**SM 43:4;O2**

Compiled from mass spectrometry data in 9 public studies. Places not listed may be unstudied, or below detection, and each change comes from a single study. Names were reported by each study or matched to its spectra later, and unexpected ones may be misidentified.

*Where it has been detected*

- left ventricle (Homo sapiens)  2 studies
- liver (Mus musculus)  2 studies
- skeletal muscle (Danio rerio)  1 study
- blood serum (Homo sapiens)  1 study
- feces (Mus musculus)  1 study
- liver tumor (Mus musculus)  1 study
- CD8+ T cells (Mus musculus)  1 study
- mPDAC1 cells (Mus musculus)  1 study
- pancreatic cancer cells (Mus musculus)  1 study
- brain (Mus musculus)  1 study

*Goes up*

- activated OT-I CD8+ T cells from mice expanded in culture; phosphoethanolamine (1 day) vs control medium: 2x (n=5)
- activated OT-I CD8+ T cells from mice expanded in culture; phosphoethanolamine (3 days) vs control medium: 1.8x (n=5)
- activated OT-I CD8+ T cells from mice expanded in culture; phosphoethanolamine (5 days) vs control medium: 2x (n=5)

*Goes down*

- mouse mPDAC1 pancreatic cancer cells cultured in TIFM (tumor interstitial fluid medium); tung oil-BSA vs fatty acid-free BSA, cells in TIFM: 1.7x (n=3)